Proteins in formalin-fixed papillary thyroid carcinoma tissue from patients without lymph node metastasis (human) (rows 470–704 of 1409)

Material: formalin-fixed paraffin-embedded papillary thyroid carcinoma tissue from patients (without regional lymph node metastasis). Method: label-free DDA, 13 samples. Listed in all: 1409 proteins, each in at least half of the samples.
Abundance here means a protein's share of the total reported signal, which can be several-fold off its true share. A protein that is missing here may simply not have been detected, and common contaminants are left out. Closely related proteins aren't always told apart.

| Symbol | Description | Abundance (%) | Seen in |
| --- | --- | --- | --- |
| AGRN | Agrin | 0.036 | 13/13 |
| RAB2A | Ras-related protein Rab-2A | 0.036 | 12/13 |
| ILF3 | Interleukin enhancer-binding factor 3 | 0.036 | 13/13 |
| ECHS1 | Enoyl-CoA hydratase, mitochondrial | 0.035 | 12/13 |
| SIAE | Sialate O-acetylesterase | 0.035 | 10/13 |
| EIF2S1 | Eukaryotic translation initiation factor 2 subunit 1 | 0.035 | 13/13 |
| NUCB1 | Nucleobindin-1 | 0.035 | 13/13 |
| CCT3 | T-complex protein 1 subunit gamma | 0.035 | 13/13 |
| HNRNPF | Heterogeneous nuclear ribonucleoprotein F | 0.035 | 13/13 |
| SNX5 | Sorting nexin-5 | 0.035 | 13/13 |
| NDUFS3 | NADH dehydrogenase [ubiquinone] iron-sulfur protein 3, mitochondrial | 0.035 | 11/13 |
| MYH14 | Myosin-14 | 0.035 | 13/13 |
| ALDH5A1 | Succinate-semialdehyde dehydrogenase, mitochondrial | 0.035 | 12/13 |
| LMAN1 | Protein ERGIC-53 | 0.035 | 13/13 |
| FBP1 | Fructose-1,6-bisphosphatase 1 | 0.034 | 13/13 |
| CA2 | Carbonic anhydrase 2 | 0.034 | 12/13 |
| PGD | 6-phosphogluconate dehydrogenase, decarboxylating | 0.034 | 13/13 |
| CTNNA1 | Catenin alpha-1 | 0.034 | 13/13 |
| DDOST | Dolichyl-diphosphooligosaccharide--protein glycosyltransferase 48 kDa subunit | 0.034 | 11/13 |
| FUBP1 | Far upstream element-binding protein 1 | 0.034 | 13/13 |
| ARPC1B | Actin-related protein 2/3 complex subunit 1B | 0.034 | 13/13 |
| SNX3 | Sorting nexin-3 | 0.034 | 13/13 |
| GATD3 | Glutamine amidotransferase-like class 1 domain-containing protein 3, mitochondrial | 0.034 | 12/13 |
| ALYREF | THO complex subunit 4 | 0.034 | 12/13 |
| HNRNPL | Heterogeneous nuclear ribonucleoprotein L | 0.034 | 13/13 |
| HSPG2 | Basement membrane-specific heparan sulfate proteoglycan core protein | 0.033 | 13/13 |
| TNC | Tenascin | 0.033 | 12/13 |
| LAMTOR1 | Ragulator complex protein LAMTOR1 | 0.033 | 12/13 |
| SPTAN1 | Spectrin alpha chain, non-erythrocytic 1 | 0.033 | 13/13 |
| PSMD2 | 26S proteasome non-ATPase regulatory subunit 2 | 0.033 | 13/13 |
| PGAM1 | Phosphoglycerate mutase 1 | 0.033 | 13/13 |
| PABPN1 | Polyadenylate-binding protein 2 | 0.033 | 12/13 |
| GMFG | Glia maturation factor gamma | 0.033 | 13/13 |
| VTN | Vitronectin | 0.033 | 13/13 |
| HMGA2 | High mobility group protein HMGI-C | 0.033 | 10/13 |
| PDHA1 | Pyruvate dehydrogenase E1 component subunit alpha, somatic form, mitochondrial | 0.033 | 12/13 |
| ALDH3A2 | Aldehyde dehydrogenase family 3 member A2 | 0.032 | 12/13 |
| SLC25A6 | ADP/ATP translocase 3 | 0.032 | 13/13 |
| RPL36 | Large ribosomal subunit protein eL36 | 0.032 | 11/13 |
| CCT6A | T-complex protein 1 subunit zeta | 0.032 | 13/13 |
| NUMA1 | Nuclear mitotic apparatus protein 1 | 0.032 | 13/13 |
| ARL6IP5 | PRA1 family protein 3 | 0.032 | 13/13 |
| KHSRP | Far upstream element-binding protein 2 | 0.032 | 13/13 |
| CKB | Creatine kinase B-type | 0.032 | 12/13 |
| PSMB8 | Proteasome subunit beta type-8 | 0.032 | 10/13 |
| HSD17B8 | (3R)-3-hydroxyacyl-CoA dehydrogenase | 0.032 | 12/13 |
| CAND1 | Cullin-associated NEDD8-dissociated protein 1 | 0.032 | 13/13 |
| ACOT1/ACOT2 | Acyl-coenzyme A thioesterase 1 | 0.032 | 11/13 |
| FHL1 | Four and a half LIM domains protein 1 | 0.032 | 9/13 |
| G6PD | Glucose-6-phosphate 1-dehydrogenase | 0.031 | 13/13 |
| RAB10 | Ras-related protein Rab-10 | 0.031 | 12/13 |
| ACTR3 | Actin-related protein 3 | 0.031 | 13/13 |
| RTN4 | Reticulon-4 | 0.031 | 11/13 |
| APOA4 | Apolipoprotein A-IV | 0.031 | 13/13 |
| TXNDC5 | Thioredoxin domain-containing protein 5 | 0.031 | 12/13 |
| AKR7A2 | Aflatoxin B1 aldehyde reductase member 2 | 0.031 | 13/13 |
| RPL34 | Large ribosomal subunit protein eL34 | 0.031 | 11/13 |
| PPP2R1A | Serine/threonine-protein phosphatase 2A 65 kDa regulatory subunit A alpha isoform | 0.031 | 13/13 |
| ECHDC1 | Ethylmalonyl-CoA decarboxylase | 0.031 | 8/13 |
| ANXA7 | Annexin A7 | 0.03 | 13/13 |
| EEF1E1 | Eukaryotic translation elongation factor 1 epsilon-1 | 0.03 | 11/13 |
| RNPEP | Aminopeptidase B | 0.03 | 13/13 |
| DYNC1H1 | Cytoplasmic dynein 1 heavy chain 1 | 0.03 | 13/13 |
| GNG12 | Guanine nucleotide-binding protein G(I)/G(S)/G(O) subunit gamma-12 | 0.03 | 12/13 |
| DDAH2 | Putative hydrolase DDAH2 | 0.03 | 13/13 |
| DDT/DDTL | D-dopachrome decarboxylase | 0.03 | 10/13 |
| SLC25A1 | Tricarboxylate transport protein, mitochondrial | 0.03 | 12/13 |
| CAPZA1 | F-actin-capping protein subunit alpha-1 | 0.03 | 12/13 |
| PSMB1 | Proteasome subunit beta type-1 | 0.03 | 12/13 |
| GSS | Glutathione synthetase | 0.03 | 12/13 |
| ARPC3 | Actin-related protein 2/3 complex subunit 3 | 0.03 | 9/13 |
| ARCN1 | Coatomer subunit delta | 0.03 | 13/13 |
| LMNB1 | Lamin-B1 | 0.029 | 13/13 |
| COL4A2 | Collagen alpha-2(IV) chain | 0.029 | 10/13 |
| CUTA | Protein CutA | 0.029 | 9/13 |
| TMPO | Lamina-associated polypeptide 2, isoform alpha | 0.029 | 12/13 |
| CHCHD3 | MICOS complex subunit MIC19 | 0.029 | 13/13 |
| GSTK1 | Glutathione S-transferase kappa 1 | 0.029 | 12/13 |
| RPL14 | Large ribosomal subunit protein eL14 | 0.029 | 12/13 |
| HLA-A | HLA class I histocompatibility antigen, A alpha chain | 0.029 | 12/13 |
| FGA | Fibrinogen alpha chain | 0.029 | 13/13 |
| CALD1 | Caldesmon | 0.029 | 13/13 |
| FDXR | NADPH:adrenodoxin oxidoreductase, mitochondrial | 0.029 | 12/13 |
| TPP1 | Tripeptidyl-peptidase 1 | 0.029 | 10/13 |
| PDCD4 | Programmed cell death protein 4 | 0.029 | 13/13 |
| UQCRFS1/UQCRFS1P1 | Cytochrome b-c1 complex subunit Rieske, mitochondrial | 0.029 | 13/13 |
| SFXN1 | Sideroflexin-1 | 0.029 | 11/13 |
| CDC42 | Cell division control protein 42 homolog | 0.029 | 13/13 |
| STOM | Stomatin | 0.029 | 13/13 |
| USP5 | Ubiquitin carboxyl-terminal hydrolase 5 | 0.029 | 13/13 |
| HYOU1 | Hypoxia up-regulated protein 1 | 0.029 | 13/13 |
| ITIH1 | Inter-alpha-trypsin inhibitor heavy chain H1 | 0.029 | 12/13 |
| FKBP1A | Peptidyl-prolyl cis-trans isomerase FKBP1A | 0.029 | 13/13 |
| GSR | Glutathione reductase, mitochondrial | 0.029 | 12/13 |
| RPS24 | Small ribosomal subunit protein eS24 | 0.029 | 13/13 |
| EFHD2 | EF-hand domain-containing protein D2 | 0.029 | 12/13 |
| PSMB2 | Proteasome subunit beta type-2 | 0.028 | 13/13 |
| MYL12A/MYL12B | Myosin regulatory light chain 12A | 0.028 | 13/13 |
| LASP1 | LIM and SH3 domain protein 1 | 0.028 | 13/13 |
| CTTN | Src substrate cortactin | 0.028 | 13/13 |
| GOT1 | Aspartate aminotransferase, cytoplasmic | 0.028 | 13/13 |
| PURA | Transcriptional activator protein Pur-alpha | 0.028 | 13/13 |
| EMD | Emerin | 0.028 | 11/13 |
| RAB6A | Ras-related protein Rab-6A | 0.028 | 12/13 |
| LIN7C | Protein lin-7 homolog C | 0.028 | 12/13 |
| POR | NADPH--cytochrome P450 reductase | 0.028 | 12/13 |
| UBE2V1 | Ubiquitin-conjugating enzyme E2 variant 1 | 0.028 | 11/13 |
| CLTA | Clathrin light chain A | 0.028 | 13/13 |
| TRIM28 | Transcription intermediary factor 1-beta | 0.028 | 13/13 |
| CLIC3 | Chloride intracellular channel protein 3 | 0.028 | 12/13 |
| HARS1 | Histidine--tRNA ligase, cytoplasmic | 0.028 | 12/13 |
| FMOD | Fibromodulin | 0.028 | 9/13 |
| SNX1 | Sorting nexin-1 | 0.028 | 13/13 |
| SEC22B | Vesicle-trafficking protein SEC22b | 0.027 | 12/13 |
| RUVBL2 | RuvB-like 2 | 0.027 | 13/13 |
| PLIN3 | Perilipin-3 | 0.027 | 13/13 |
| PPP1R12A | Protein phosphatase 1 regulatory subunit 12A | 0.027 | 12/13 |
| LPCAT2 | Lysophosphatidylcholine acyltransferase 2 | 0.027 | 11/13 |
| NAGK | N-acetyl-D-glucosamine kinase | 0.027 | 13/13 |
| STAT1 | Signal transducer and activator of transcription 1-alpha/beta | 0.027 | 12/13 |
| LGALS3 | Galectin-3 | 0.027 | 10/13 |
| PSMA7 | Proteasome subunit alpha type-7 | 0.027 | 11/13 |
| ENO2 | Gamma-enolase | 0.027 | 13/13 |
| UQCRB | Cytochrome b-c1 complex subunit 7 | 0.027 | 11/13 |
| IGHM | Immunoglobulin heavy constant mu | 0.027 | 12/13 |
| ERP44 | Endoplasmic reticulum resident protein 44 | 0.027 | 13/13 |
| PSME1 | Proteasome activator complex subunit 1 | 0.027 | 13/13 |
| SRP9 | Signal recognition particle 9 kDa protein | 0.027 | 11/13 |
| TAPBP | Tapasin | 0.027 | 8/13 |
| RAD23B | UV excision repair protein RAD23 homolog B | 0.027 | 12/13 |
| FH | Fumarate hydratase, mitochondrial | 0.027 | 13/13 |
| RPN2 | Dolichyl-diphosphooligosaccharide--protein glycosyltransferase subunit 2 | 0.027 | 13/13 |
| HDHD3 | Haloacid dehalogenase-like hydrolase domain-containing protein 3 | 0.026 | 8/13 |
| STOML2 | Stomatin-like protein 2, mitochondrial | 0.026 | 13/13 |
| DSTN | Destrin | 0.026 | 13/13 |
| SEC31A | Protein transport protein Sec31A | 0.026 | 12/13 |
| UTRN | Utrophin | 0.026 | 10/13 |
| ACOT13 | Acyl-coenzyme A thioesterase 13 | 0.026 | 12/13 |
| PFKL | ATP-dependent 6-phosphofructokinase, liver type | 0.026 | 13/13 |
| USO1 | General vesicular transport factor p115 | 0.026 | 11/13 |
| EIF4A3 | Eukaryotic initiation factor 4A-III | 0.026 | 13/13 |
| SCPEP1 | Retinoid-inducible serine carboxypeptidase | 0.026 | 13/13 |
| ERP29 | Endoplasmic reticulum resident protein 29 | 0.026 | 12/13 |
| CAPNS1 | Calpain small subunit 1 | 0.026 | 12/13 |
| MARCKSL1 | MARCKS-related protein | 0.026 | 12/13 |
| C9 | Complement component C9 | 0.026 | 13/13 |
| ASS1 | Argininosuccinate synthase | 0.026 | 13/13 |
| SDHA | Succinate dehydrogenase [ubiquinone] flavoprotein subunit, mitochondrial | 0.026 | 12/13 |
| DARS1 | Aspartate--tRNA ligase, cytoplasmic | 0.026 | 12/13 |
| EIF2S3/EIF2S3B | Eukaryotic translation initiation factor 2 subunit 3 | 0.025 | 13/13 |
| H1-3 | Histone H1.3 | 0.025 | 12/13 |
| PCYOX1 | Prenylcysteine oxidase 1 | 0.025 | 13/13 |
| TAX1BP3 | Tax1-binding protein 3 | 0.025 | 11/13 |
| KCTD12 | BTB/POZ domain-containing protein KCTD12 | 0.025 | 12/13 |
| HLA-DRB1 | HLA class II histocompatibility antigen, DRB1 beta chain | 0.025 | 10/13 |
| DDX17 | Probable ATP-dependent RNA helicase DDX17 | 0.025 | 13/13 |
| LSP1 | Lymphocyte-specific protein 1 | 0.025 | 8/13 |
| PGM2 | Phosphopentomutase | 0.025 | 13/13 |
| ITIH2 | Inter-alpha-trypsin inhibitor heavy chain H2 | 0.025 | 12/13 |
| ANXA11 | Annexin A11 | 0.025 | 13/13 |
| TXN | Thioredoxin | 0.024 | 13/13 |
| CPVL | Probable serine carboxypeptidase CPVL | 0.024 | 12/13 |
| NOP56 | Nucleolar protein 56 | 0.024 | 8/13 |
| NDUFV2 | NADH dehydrogenase [ubiquinone] flavoprotein 2, mitochondrial | 0.024 | 9/13 |
| FKBP3 | Peptidyl-prolyl cis-trans isomerase FKBP3 | 0.024 | 12/13 |
| NDUFS1 | NADH-ubiquinone oxidoreductase 75 kDa subunit, mitochondrial | 0.024 | 13/13 |
| TPM3 | Tropomyosin alpha-3 chain | 0.024 | 12/13 |
| TGM2 | Protein-glutamine gamma-glutamyltransferase 2 | 0.024 | 13/13 |
| PHGDH | D-3-phosphoglycerate dehydrogenase | 0.024 | 13/13 |
| EPHX1 | Epoxide hydrolase 1 | 0.024 | 12/13 |
| HEBP1 | Heme-binding protein 1 | 0.024 | 13/13 |
| CTNNB1 | Catenin beta-1 | 0.024 | 13/13 |
| NACA | Nascent polypeptide-associated complex subunit alpha, muscle-specific form | 0.024 | 12/13 |
| STX12 | Syntaxin-12 | 0.024 | 13/13 |
| EIF4B | Eukaryotic translation initiation factor 4B | 0.024 | 12/13 |
| COPB1 | Coatomer subunit beta | 0.024 | 11/13 |
| PABPC1 | Polyadenylate-binding protein 1 | 0.024 | 13/13 |
| TGFBI | Transforming growth factor-beta-induced protein ig-h3 | 0.023 | 13/13 |
| SAMHD1 | Deoxynucleoside triphosphate triphosphohydrolase SAMHD1 | 0.023 | 13/13 |
| VCAN | Versican core protein | 0.023 | 10/13 |
| SARNP | SAP domain-containing ribonucleoprotein | 0.023 | 13/13 |
| STIP1 | Stress-induced-phosphoprotein 1 | 0.023 | 12/13 |
| PSMA2 | Proteasome subunit alpha type-2 | 0.023 | 11/13 |
| RTCB | RNA-splicing ligase RtcB homolog | 0.023 | 12/13 |
| RNASET2 | Ribonuclease T2 | 0.023 | 11/13 |
| SCCPDH | Saccharopine dehydrogenase-like oxidoreductase | 0.023 | 10/13 |
| VWA1 | von Willebrand factor A domain-containing protein 1 | 0.023 | 12/13 |
| PSMD11 | 26S proteasome non-ATPase regulatory subunit 11 | 0.023 | 13/13 |
| MATR3 | Matrin-3 | 0.023 | 12/13 |
| XRCC5 | X-ray repair cross-complementing protein 5 | 0.023 | 12/13 |
| NSFL1C | NSFL1 cofactor p47 | 0.023 | 12/13 |
| ATP5PB | ATP synthase peripheral stalk subunit b, mitochondrial | 0.023 | 12/13 |
| RAB14 | Ras-related protein Rab-14 | 0.023 | 13/13 |
| RAC2 | Ras-related C3 botulinum toxin substrate 2 | 0.023 | 8/13 |
| ALDH6A1 | Methylmalonate-semialdehyde/malonate-semialdehyde dehydrogenase [acylating], mitochondrial | 0.023 | 13/13 |
| SET/SETSIP | Protein SET | 0.023 | 11/13 |
| SERPING1 | Plasma protease C1 inhibitor | 0.023 | 11/13 |
| TRAP1 | Heat shock protein 75 kDa, mitochondrial | 0.023 | 11/13 |
| PSMC4 | 26S proteasome regulatory subunit 6B | 0.023 | 11/13 |
| ACY1 | Aminoacylase-1 | 0.023 | 12/13 |
| SLC25A24 | Mitochondrial adenyl nucleotide antiporter SLC25A24 | 0.023 | 12/13 |
| ARHGAP1 | Rho GTPase-activating protein 1 | 0.023 | 13/13 |
| DDRGK1 | DDRGK domain-containing protein 1 | 0.023 | 13/13 |
| SNRPA | U1 small nuclear ribonucleoprotein A | 0.023 | 13/13 |
| SNX2 | Sorting nexin-2 | 0.023 | 13/13 |
| SEC61A1/SEC61A2 | Protein transport protein Sec61 subunit alpha isoform 1 | 0.023 | 12/13 |
| ASAH1 | Acid ceramidase | 0.023 | 13/13 |
| PDCD6IP | Programmed cell death 6-interacting protein | 0.022 | 13/13 |
| PA2G4 | Proliferation-associated protein 2G4 | 0.022 | 13/13 |
| SEPTIN7 | Septin-7 | 0.022 | 12/13 |
| CRABP1 | Cellular retinoic acid-binding protein 1 | 0.022 | 13/13 |
| ATOX1 | Copper transport protein ATOX1 | 0.022 | 8/13 |
| SERBP1 | SERPINE1 mRNA-binding protein 1 | 0.022 | 13/13 |
| ATP6V1B2 | V-type proton ATPase subunit B, brain isoform | 0.022 | 12/13 |
| HINT2 | Adenosine 5'-monophosphoramidase HINT2 | 0.022 | 10/13 |
| CAPS | Calcyphosin | 0.022 | 12/13 |
| FARSA | Phenylalanine--tRNA ligase alpha subunit | 0.022 | 12/13 |
| SOD3 | Extracellular superoxide dismutase [Cu-Zn] | 0.022 | 7/13 |
| HLA-B | HLA class I histocompatibility antigen, B alpha chain | 0.022 | 12/13 |
| MAT2A | S-adenosylmethionine synthase isoform type-2 | 0.022 | 11/13 |
| CCT7 | T-complex protein 1 subunit eta | 0.022 | 13/13 |
| TTN | Titin | 0.022 | 11/13 |
| NUCKS1 | Nuclear ubiquitous casein and cyclin-dependent kinase substrate 1 | 0.022 | 13/13 |
| ITPA | Inosine triphosphate pyrophosphatase | 0.022 | 12/13 |
| BCAM | Basal cell adhesion molecule | 0.022 | 12/13 |
| SPCS3 | Signal peptidase complex subunit 3 | 0.021 | 9/13 |
| ABHD14B | Putative protein-lysine deacylase ABHD14B | 0.021 | 13/13 |
| ARPC2 | Actin-related protein 2/3 complex subunit 2 | 0.021 | 11/13 |
| MTHFD1 | C-1-tetrahydrofolate synthase, cytoplasmic | 0.021 | 12/13 |
| NPC2 | NPC intracellular cholesterol transporter 2 | 0.021 | 11/13 |
| GLO1 | Lactoylglutathione lyase | 0.021 | 11/13 |
| GFUS | GDP-L-fucose synthase | 0.021 | 11/13 |
| F13A1 | Coagulation factor XIII A chain | 0.021 | 11/13 |
| SFXN3 | Sideroflexin-3 | 0.021 | 12/13 |
| PFKP | ATP-dependent 6-phosphofructokinase, platelet type | 0.021 | 13/13 |